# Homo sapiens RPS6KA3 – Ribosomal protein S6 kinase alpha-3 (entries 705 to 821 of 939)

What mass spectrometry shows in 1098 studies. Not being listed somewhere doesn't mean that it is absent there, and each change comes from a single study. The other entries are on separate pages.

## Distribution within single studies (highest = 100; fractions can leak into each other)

- HepG2 cells 100, A549 cells 24, GAMG cells 18, MCF7 cells 18, down to RKO cells 9
- Huh7 cells 100, SNU-182 cells 87, HepG2 cells 50, PLC/PRF/5 cells 40, down to Hep3B cells 1
- NCI-H1975 cells culture medium 100, NCI-H1437 cells culture medium 91, NCI-H23 cells culture medium 45
- A2780 cells 100, OVSAHO cells 77, JHOC-5 cells 74, SK-OV-3 cells 64, down to NIH:OVCAR-3 cells 36
- reticulocytes 100, bone marrow reticulocytes 96, red blood cells 41
- fractions of neural stem cells: cytosol 100, whole 80, nucleus 24
- MOLM-16 cells 100, NOMO-1 cells 50, K562 cells 34
- fractions of HEK293T cells: whole 100, microsomes 89, REEP5-positive ER membrane vesicles 53
- fractions of HEK293T cells: whole 100, microsomes 77, SEC61b-positive ER membrane vesicles 53
- fractions of MDA-MB-231 cells: small extracellular vesicles 100, motile vesicles 67, blebbisomes 55, large extracellular vesicles 36

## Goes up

- 3D culture vs 2D culture [human C3A hepatocellular carcinoma cells]: 1.6-fold (n=3)
- SARS-CoV-2 infection (24 h) vs mock [human Calu-3 cells]: 1.4-fold (n=3)
- differentiated cells vs stem cells [differentiated epithelial cells of human colon organoids grown in vitro vs stem cells of human colon organoids grown in vitro]: 1.9-fold (n=3)
- cortical organoids (IDMA medium) vs undifferentiated iPSCs [10-week cortical organoids differentiated from human induced pluripotent stem cells vs human induced pluripotent stem cells (UCLiOO017-A-1 line)]: 2.2-fold (n=3)
- cortical organoids (BrainPhys medium) vs undifferentiated iPSCs [10-week cortical organoids differentiated from human induced pluripotent stem cells vs human induced pluripotent stem cells (UCLiOO017-A-1 line)]: 2.6-fold (n=3)
- p53 and p62 double knockdown vs control shRNA [cultured human cancer cells carrying mutant p53 R273H]: 1.6-fold (n=2)
- embryoid body differentiation vs undifferentiated stem cells [embryoid bodies differentiated from human H9 embryonic stem cells vs human H9 embryonic stem cells]: 1.8-fold (n=3)
- embryoid body differentiation vs undifferentiated stem cells [embryoid bodies differentiated from human HS980 embryonic stem cells vs human HS980 embryonic stem cells]: 1.9-fold (n=3)
- MRPS27 knockout vs wild type [human HEK293 cells]: 1.7-fold (n=4)
- MRPS31 knockout vs wild type [human HEK293 cells]: 1.8-fold (n=4)
- MG132 vs DMSO in cysteine-free medium [human HEK293T cells]: 1.7-fold (n=4)
- MLN4924 vs DMSO in cysteine-free medium [human HEK293T cells]: 1.6-fold (n=4)
- day 12 of HC3X differentiation vs day 0 undifferentiated [human induced pluripotent stem cells undergoing hepatogenic differentiation]: 13-fold (n=4)
- day 20 of HC3X differentiation vs day 0 undifferentiated [human induced pluripotent stem cells undergoing hepatogenic differentiation]: 18-fold (n=4)
- induced hepatocytes vs iPSCs, both control [induced hepatocytes differentiated from human iPSCs in culture vs human induced pluripotent stem cells]: 13-fold (n=5)
- Ngn2-induced neurons (18 days) vs hiPSCs [human hiPSC-derived Ngn2-induced neurons vs human hiPSCs]: 2.5-fold (n=2)
- day 2 vs day 0 of neuronal differentiation [H9 human embryonic stem cells differentiating into induced neurons by NGN2 induction]: 1.4-fold (n=2)
- day 4 vs day 0 of neuronal differentiation [H9 human embryonic stem cells differentiating into induced neurons by NGN2 induction]: 1.5-fold (n=2)
- day 6 vs day 0 of neuronal differentiation [H9 human embryonic stem cells differentiating into induced neurons by NGN2 induction]: 1.7-fold (n=2)
- day 8 vs day 0 of neuronal differentiation [H9 human embryonic stem cells differentiating into induced neurons by NGN2 induction]: 1.5-fold (n=2)
- day 10 vs day 0 of neuronal differentiation [H9 human embryonic stem cells differentiating into induced neurons by NGN2 induction]: 1.5-fold (n=2)
- day 7 of neuronal induction vs undifferentiated iPSCs [human iPSC-derived cells carrying doxycycline-inducible NGN2, cultured feeder-free]: 2.6-fold (n=3)
- day 14 of neuronal induction vs undifferentiated iPSCs [human iPSC-derived cells carrying doxycycline-inducible NGN2, cultured feeder-free]: 4.2-fold (n=3)
- day 60 vs day 5 of maturation, wild type [human iPSC-derived cardiomyocytes]: 5-fold (n=3)
- day 60 vs day 5 of maturation, cTnC D65A mutant [human iPSC-derived cardiomyocytes]: 3.2-fold (n=3)
- day 17 of differentiation vs day 0 [human induced pluripotent stem cells differentiated into keratinocytes in culture]: 3.3-fold (n=5)
- day 10 of neuronal differentiation vs undifferentiated iPSCs [human KOLF2.1J iPSCs differentiated into neurons in culture]: 1.8-fold (n=5)
- day 14 of neuronal differentiation vs undifferentiated iPSCs [human KOLF2.1J iPSCs differentiated into neurons in culture]: 2.9-fold (n=5)
- day 21 of neuronal differentiation vs undifferentiated iPSCs [human KOLF2.1J iPSCs differentiated into neurons in culture]: 5.5-fold (n=5)
- day 28 of neuronal differentiation vs undifferentiated iPSCs [human KOLF2.1J iPSCs differentiated into neurons in culture]: 7.6-fold (n=5)
- day 13 of differentiation vs day 0 iPSCs [human Ff-I01 iPSCs differentiated into hepatocyte-like cells in 2D culture]: 1.4-fold (n=3)
- day 21 of differentiation vs day 0 iPSCs [human Ff-I01 iPSCs differentiated into hepatocyte-like cells in 2D culture]: 4-fold (n=3)
- apical-out suspension culture vs Matrigel culture, both in differentiation medium for 6 days [human jejunal enteroids derived from adult stem cells]: 1.7-fold (n=4)
- chronic BRAF-inhibitor resistant vs parental, both DMSO-treated [human K029A melanoma cells]: 2.6-fold (n=3)
- ATP6V1E1 knockdown vs non-targeting control [lysosomes isolated by Lyso-IP from human K562 CRISPRi cells (total lysosomal extract)]: 1.4-fold (n=3)
- imatinib-resistant ImR vs parental K562, both drug-free [human K562 chronic myeloid leukemia cells and their imatinib-resistant derivative ImR]: 1.5-fold (n=4)
- differentiation day 2 (48 h) vs proliferating myoblasts (day -1) [immortalized human KM155C25 skeletal muscle satellite cells]: 1.4-fold (n=3)
- differentiation day 3 (72 h) vs proliferating myoblasts (day -1) [immortalized human KM155C25 skeletal muscle satellite cells]: 1.5-fold (n=3)
- differentiation day 4 (96 h) vs proliferating myoblasts (day -1) [immortalized human KM155C25 skeletal muscle satellite cells]: 1.5-fold (n=3)
- hepatocellular carcinoma tumor vs adjacent non-tumor tissue [liver tissue from patients with hepatocellular carcinoma]: 2.7-fold (n=124)
- lymphocyte-rich hepatocellular carcinoma vs adjacent normal tissue [formalin-fixed paraffin-embedded liver tissue from patients with hepatocellular carcinoma]: 1.6-fold (n=13)
- LNCaP prostate cancer cells vs benign RWPE-1 cells, both in MEM [human LNCaP prostate cancer cells vs human RWPE-1 benign prostate epithelial cells]: 1.7-fold (n=3)
- day 15 of differentiation vs day 0, wild type [human LUHMES cells differentiated towards neurons in culture]: 1.6-fold (n=3)
- FGF4 (24 h) vs control [human MCF-7 breast cancer cells]: 1.5-fold (n=3)
- MDA-MB-231 triple-negative breast cancer cells vs non-tumorigenic MCF-10A cells [human MDA-MB-231 breast cancer cells vs human MCF-10A breast epithelial cells]: 2-fold (n=9)
- BCL2 inhibitor (72 h) vs DMSO [human high-grade serous ovarian cancer cells]: 1.6-fold (n=3)
- 5 uM brequinar (7 days) vs DMSO [human PaTu-8902 pancreatic cancer cells]: 1.4-fold (n=3)
- PC3 prostate cancer cells vs benign RWPE-1 cells, both in MEM [human PC3 prostate cancer cells vs human RWPE-1 benign prostate epithelial cells]: 3.6-fold (n=3)
- compound T (48 h) vs DMSO [human PC3 cells]: 1.6-fold (n=3)
- 48 h after enzymatic dissociation vs undissociated monolayer [human induced pluripotent stem cell-derived retinal pigment epithelium monolayers]: 1.5-fold (n=3)
- periprosthetic joint infection vs non-infectious arthroplasty failure [sonicate fluid from arthroplasty components removed at revision surgery from people]: 2.6-fold (n=24)
- 4 days vs 0 min of differentiation [human pluripotent stem cells differentiating into cerebral organoids]: 1.7-fold (n=4)
- 8 days vs 0 min of differentiation [human pluripotent stem cells differentiating into cerebral organoids]: 2.3-fold (n=4)
- SW620 vs SW480 cells [human SW620 colorectal adenocarcinoma cells vs human SW480 colorectal adenocarcinoma cells]: 1.5-fold (n=3)
- prostratin vs untreated [human U1 promonocytic cells latently infected with HIV-1]: 1.4-fold (n=3)
- U266 EVs vs MM.1s EVs [extracellular vesicles from human U266 multiple myeloma cells vs extracellular vesicles from human MM.1s multiple myeloma cells]: 2.7-fold (n=3)
- etoposide-resistant WERI-ETOR vs parental WERI-RB1 [human WERI-RB1 retinoblastoma cells]: 1.5-fold (n=5)

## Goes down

- PTGES3 CRISPRi knockdown vs control sgRNA [human 22Rv1 prostate cancer cells expressing CRISPRi]: 1.6-fold (n=3)
- CR-1-31-B (10 nM, 36 h) vs DMSO [BRAF-inhibitor-resistant human A375R melanoma cells selected with PLX4032]: 1.9-fold (n=4)
- term vs second trimester gestation [extracellular vesicles isolated from human amniotic fluid]: 3-fold (n=6)
- EBV infection (2 days) vs uninfected [primary B cells isolated from human peripheral blood and cultured]: 1.4-fold (n=3)
- EBV infection (4 days) vs uninfected [primary B cells isolated from human peripheral blood and cultured]: 2-fold (n=3)
- EBV infection (7 days) vs uninfected [primary B cells isolated from human peripheral blood and cultured]: 2.1-fold (n=3)
- EBV infection (14 days) vs uninfected [primary B cells isolated from human peripheral blood and cultured]: 2.5-fold (n=3)
- EBV infection (28 days) vs uninfected [primary B cells isolated from human peripheral blood and cultured]: 2.8-fold (n=3)
- BT-549 triple-negative breast cancer cells vs non-tumorigenic MCF-10A cells [human BT-549 breast cancer cells vs human MCF-10A breast epithelial cells]: 1.8-fold (n=9)
- 60 days of differentiation vs undifferentiated stem cells [human neocortex-derived neuroepithelial stem cell cultures]: 1.9-fold (n=3)
- 120 days of differentiation vs undifferentiated stem cells [human neocortex-derived neuroepithelial stem cell cultures]: 1.7-fold (n=2)
- rosiglitazone vs solvent control [adipocytes differentiated in culture from stromal vascular fraction cells of human subcutaneous adipose tissue]: 1.8-fold (n=7)
- invasive carcinoma vs FOXJ1-negative epithelium [laser-microdissected epithelial cells from human fallopian tube lesions and high-grade serous carcinoma]: 1.6-fold (n=6)
- HSV-1 RF (3 h) vs mock [nuclear fraction of primary human foreskin fibroblasts]: 1.6-fold (n=3)
- cPDS vs untreated [human HEK293T cells]: 1.9-fold (n=5)
- HNF4A DNA-binding domain deletion vs wild type, at day 9 [hepatic progenitor cells (day 9 of differentiation) derived from human embryonic stem cells]: 1.8-fold (n=4)
- HNF4A DNA-binding domain deletion vs wild type, at day 16 [immature hepatocytes (day 16 of differentiation) derived from human embryonic stem cells]: 1.5-fold (n=4)
- poliovirus (4 h) vs mock [polysomes isolated from human Huh7 cells]: 4.2-fold (n=3)
- iPSC 201B7 vs parental dermal fibroblasts [human induced pluripotent stem cells 201B7 vs human dermal fibroblasts HDF1388 in culture]: 4.4-fold (n=3)
- passage 0 vs day 17 of differentiation [human induced pluripotent stem cells differentiated into keratinocytes in culture]: 1.6-fold (n=5)
- day 5 vs day 3 of doxycycline-induced NGN3 differentiation [human NGN3-inducible iPSC-derived neurons (NGN3m line) differentiated in culture]: 1.7-fold (n=3)
- day 7 of differentiation vs day 0 iPSCs [human Ff-I01 iPSCs differentiated into hepatocyte-like cells in 2D culture]: 1.6-fold (n=3)
- day 9 of differentiation vs day 0 iPSCs [human Ff-I01 iPSCs differentiated into hepatocyte-like cells in 2D culture]: 1.5-fold (n=3)
- M1 macrophages vs monocytes [monocyte-derived myeloid cells from healthy human blood donors vs monocytes from healthy human blood donors]: 2-fold (n=3)
- M2 macrophages vs monocytes [monocyte-derived myeloid cells from healthy human blood donors vs monocytes from healthy human blood donors]: 1.7-fold (n=3)
- co-culture with neural progenitor cells vs spheroids alone [human MCF-7 breast cancer cells FACS-sorted from 3D spheroids]: 1.3-fold (n=4)
- long-term estrogen-deprived (LTED) vs parental, both serum-starved and unstimulated [human MCF7 breast cancer cells]: 3.6-fold (n=3)
- tamoxifen-resistant (TAMR) vs parental, both serum-starved and unstimulated [human MCF7 breast cancer cells]: 2.7-fold (n=3)
- long-term estrogen-deprived (LTED) cells in their own estrogen-free medium vs parental cells in normal medium [human MCF7 breast cancer cells]: 2.5-fold (n=3)
- tamoxifen-resistant (TAMR) cells with 4-hydroxytamoxifen vs parental cells in normal medium [human MCF7 breast cancer cells]: 2.3-fold (n=3)
- long-term estrogen deprivation vs parental regular medium [human MCF7 breast cancer cells]: 3-fold (n=3)
- Melbourne Medium vs conventional DMEM, both in 2D culture [human MDA-MB-231 breast cancer cells]: 1.6-fold (n=4)
- erythrocytes vs circulating reticulocytes [human erythrocytes isolated from peripheral blood vs human circulating reticulocytes isolated from peripheral blood]: 2.3-fold (n=4)
- differentiated vs undifferentiated, wild type [human SH-SY5Y neuroblastoma cells]: 1.7-fold (n=3)
- chronic vs acute stimulation at day 6 [in vitro stimulated primary human T cells]: 2.1-fold (n=3)
- chronic vs acute stimulation at day 8 [in vitro stimulated primary human T cells]: 2.4-fold (n=3)

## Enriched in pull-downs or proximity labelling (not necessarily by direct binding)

- FLAG-TurboID-UPF1 vs FLAG-TurboID alone, in SMG7 knockout cells [streptavidin pull-downs of biotinylated proteins from human Flp-In T-REx 293 cells expressing FLAG-TurboID constructs]: quantified only in UPF1 SMG7 KO (n=3)
- FLAG-MAPK1 pull-down vs empty vector pull-down [anti-FLAG pull-downs from human HCT116 colon cancer cells]: 14-fold (n=6)
- GFP-Scribble pull-down vs GFP alone [anti-GFP pull-downs from human HEK293 cells transfected with GFP or GFP-Scribble]: quantified only in GFP-Scribble (n=3)
- EGFP-MAST1 truncation mast27 pull-down vs EGFP alone [GFP-Trap pull-downs from human HEK293 cells overexpressing EGFP-tagged constructs]: 17-fold (n=3)
- EGFP-MAST1 truncation mast116 pull-down vs EGFP alone [GFP-Trap pull-downs from human HEK293 cells overexpressing EGFP-tagged constructs]: 29-fold (n=3)
- EGFP-MAST1 truncation mast168 pull-down vs EGFP alone [GFP-Trap pull-downs from human HEK293 cells overexpressing EGFP-tagged constructs]: 34-fold (n=3)
- Halo-SAP25 del21-40 pull-down vs Halo alone [Halo-tag affinity purifications from transiently transfected human 293T cells]: quantified only in SAP25 del21-40 (n=3)
- FLAG-SCRIB pull-down vs control pull-down [anti-FLAG pull-downs from human HEK293T cells]: quantified only in SCRIB bait (n=9)
- APEX2-SEC16A vs APEX2 alone, in TECPR2 mutant cells [human 293T cells expressing APEX2 alone or APEX2-tagged ER exit site components]: 3-fold (n=4)
- APEX2-SEC31A vs APEX2 alone, in TECPR2 mutant cells [human 293T cells expressing APEX2 alone or APEX2-tagged ER exit site components]: 2.3-fold (n=4)
- XO44 probe pull-down vs no-probe control [XO44 probe pull-downs from human HEK293T cells]: 14-fold (n=2)
- wild-type TTP-APEX2 pull-down vs GFP-APEX2 control [streptavidin pull-downs of APEX2-labelled proteins from doxycycline-induced human HEK293T cells expressing APEX2 fusion constructs]: 2.2-fold (n=3)
- FLAG-MAPK1 pull-down vs empty vector pull-down [anti-FLAG pull-downs from human HKE3 colon cancer cells]: 8.5-fold (n=6)
- XO44 probe vs DMSO without probe [streptavidin pull-downs from human MV4-11 cells]: 17-fold (n=2)